Mus musculus Keg1, Glycine N-acyltransferase-like protein Keg1

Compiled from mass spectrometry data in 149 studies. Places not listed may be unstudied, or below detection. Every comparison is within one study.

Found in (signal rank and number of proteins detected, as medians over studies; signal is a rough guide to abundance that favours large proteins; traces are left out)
kidney tubules	no. 26 of 6100 (2 studies, 23 to 29)
kidney	no. 92 of 4600 (29 studies, middle half 56 to 140)
kidney (Mus musculus with Mouse kidney parvovirus)	no. 94 of 2100 (1 study)
kidney cortex	no. 110 of 1700 (2 studies, 53 to 170)
hepatocytes	no. 340 of 3900 (5 studies, 180 to 1800)
liver	no. 520 of 4500 (96 studies, middle half 340 to 870)
abscess interface (Mus musculus with Staphylococcus aureus)	no. 430 of 2200 (1 study)
primary hepatocytes	no. 700 of 4900 (2 studies, 220 to 1200)
kidney glomerulus	no. 980 of 8800 (1 study)
glomerulus	no. 680 of 4200 (5 studies, 130 to 3000)
glomeruli	no. 1100 of 9700 (1 study)
renal proximal tubule cells	no. 720 of 2000 (1 study)
kidney abscess (Mus musculus with Staphylococcus aureus)	no. 830 of 2100 (1 study)
urine	no. 1000 of 2000 (1 study)
mesangial cells	no. 2000 of 3500 (1 study)
podocytes	no. 2100 of 3500 (1 study)
liver sinusoidal endothelial cells	no. 3300 of 6500 (1 study)
subcutaneous adipose tissue	no. 6000 of 8700 (1 study)

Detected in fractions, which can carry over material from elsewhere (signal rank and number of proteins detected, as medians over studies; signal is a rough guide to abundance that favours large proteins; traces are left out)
kidney, nuclear extract	no. 31 of 7200 (1 study)
kidney, mitochondria	no. 19 of 1600 (1 study)
kidney, extracted fraction	no. 150 of 2300 (1 study)
liver, nuclear extract	no. 330 of 6500 (1 study)
kidney tubular epithelial cells, mitochondria	no. 160 of 1400 (1 study)
liver, mitochondria	no. 200 of 1600 (7 studies, 66 to 430)
kidney, integral membranes	no. 240 of 1700 (1 study)
primary hepatocytes, insoluble fraction	no. 320 of 2200 (1 study)
liver, cytoplasm	no. 710 of 6600 (1 study)
liver, membranes	no. 740 of 3500 (1 study)
liver, extracellular matrix	no. 710 of 2800 (1 study)

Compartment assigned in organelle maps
mitochondrion (UniProt gives cytoplasm and cytoskeleton)	liver

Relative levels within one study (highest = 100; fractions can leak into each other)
kidney 100, skeletal muscle 69, liver 42, heart 36, down to spleen 20
kidney 100, liver 25, brain 6
kidney 100
kidney 100, liver 34, brain 9
kidney 100, liver 39

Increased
4 weeks vs 1 week of age [kidney of C57BL/6J mice]: 6.4x (n=10)
NPLC0393 vs no NPLC0393, both with CCl4 [liver of male C57BL/6 mice]: 2x (n=3)
4 weeks vs 1 week of age [liver of C57BL/6J mice]: 2.2x (n=10)
ACE2 knockout vs wild type [liver of adult mice]: 1.3x (n=4)
24 h 2D culture of primary hepatocytes vs whole liver [primary hepatocytes isolated from liver of adult male C57BL/6NTac mice and 2D-cultured vs liver of adult male C57BL/6NTac mice]: 3.5x (n=8)
cold (5 °C) vs thermoneutral (30 °C), 3 weeks [subcutaneous white adipose tissue of male C57BL/6J mice]: 1.8x (n=5)

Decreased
unilateral ureteral obstruction vs sham operation [kidney of adult mice]: 7.1x (n=5)
DEN-induced tumor vs saline-treated liver [mitochondria isolated from liver of adult C3H/HeJ mice]: 2.3x (n=8)
DEN-induced tumor vs nontumor tissue of DEN-treated mice [mitochondria isolated from liver of adult C3H/HeJ mice]: 3x (n=9)
Apc/Smad4 intestinal cancer cachexia vs wild-type littermates, females [liver of C57BL/6N-background mice]: 1.9x (n=2)
Apc/Smad4 intestinal cancer cachexia vs wild-type littermates, males [liver of C57BL/6N-background mice]: 3x (n=2)
SEKI melanoma xenograft cachexia vs tumour-free controls, females [liver of BALB/c nude mice]: 1.8x (n=2)
SEKI melanoma xenograft cachexia vs tumour-free controls, males [liver of BALB/c nude mice]: 2.6x (n=2)
CCl4 vs olive oil control [liver of male C57BL/6 mice]: 2.3x (n=3)
MYC-driven hepatocellular carcinoma (MYC on) vs normal liver (MYC off) [liver of LAP-tTA/tetO-MYC mice]: 2.9x (n=9)
hepatocyte Tsc1 knockout vs wild type [livers of adult female mice after 24 h fasting]: 1.4x (n=4)
hepatocyte Tsc1 knockout with RagA GTP vs wild type [livers of adult female mice after 24 h fasting]: 1.6x (n=4)
advanced NASH (fibrotic) vs normal [liver of mice]: 3.3x (n=8)
high-fat diet vs regular chow diet, 6 months [liver of Ldlr-deficient mice]: 1.9x (n=6)
liver-specific Lonp1 knockout vs wild type [liver of mice]: 8.8x (n=3)
cold (5 °C) vs thermoneutral (30 °C), 3 weeks [liver of male C57BL/6J mice]: 1.6x (n=8)
C26 tumour-bearing cachexia vs PBS control, both vehicle-treated [liver of adult male CD2F1 mice]: 1.8x (n=4)
long-acting glucagon analogue vs vehicle, chow diet [liver of mice]: 1.9x (n=4)
high-fat diet vs normal chow diet [liver of mice]: 2.6x (n=8)

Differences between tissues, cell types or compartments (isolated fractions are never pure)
abscess interface vs cortex, 10 days post infection [Mus musculus]: quantified only in Cortex 10 dpi (n=2)
kidney vs brain [Mus musculus]: 15x higher (n=2)
kidney vs brain [Mus musculus]: 10x higher (n=2)
kidney vs liver, ZT4 [Mus musculus nuclear extract]: 6.9x higher (n=3)
kidney vs liver, ZT7 [Mus musculus nuclear extract]: 7.7x higher (n=3)
kidney vs liver, ZT10 [Mus musculus nuclear extract]: 5.4x higher (n=3)
abscess vs cortex, 4 days post infection [Mus musculus]: 7.7x lower (n=3)
abscess vs cortex, 10 days post infection [Mus musculus]: quantified only in Cortex 10 dpi (n=2)
lobule layer 8 vs lobule layer 1 [hepatocytes sorted by CD73 and E-cadherin from mouse liver]: 2.6x higher (n=5)
liver vs kidney [Mus musculus]: 2.5x lower (n=4)
liver vs brain [Mus musculus]: 4x higher (n=2)
pericentric heterochromatin vs whole nuclei, liver [Mus musculus liver]: quantified only in liver nuclei (n=3)
liver vs brain [Mus musculus]: 3.6x higher (n=2)
lung vs kidney [Mus musculus]: quantified only in kidney (n=3)
lung vs liver, ZT10 [Mus musculus nuclear extract]: quantified only in Liver ZT10 (n=3)